== Escherichia coli yagH Putative beta-xylosidase [P77713] ==

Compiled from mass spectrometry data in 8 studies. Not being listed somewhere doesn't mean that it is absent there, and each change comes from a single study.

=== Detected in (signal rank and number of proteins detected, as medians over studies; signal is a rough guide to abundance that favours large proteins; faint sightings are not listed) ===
- cultured cells; #1300 of 2500 (5 studies, 700 to 1900)
- cultured cells (Escherichia coli with Escherichia virus T7); #1600 of 2700 (1 study)

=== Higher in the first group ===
- Escherichia coli K-12 MG1655 cultures | 5x rnpA49 amplification vs rnpA49 parent, both at 30 C | 1.5× (n=2)

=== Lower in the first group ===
- Escherichia coli K-12 MG1655 cells grown in Gutnick minimal medium and nitrogen-starved for 24 h | sdsR deletion vs wild type | 1.3× (n=3)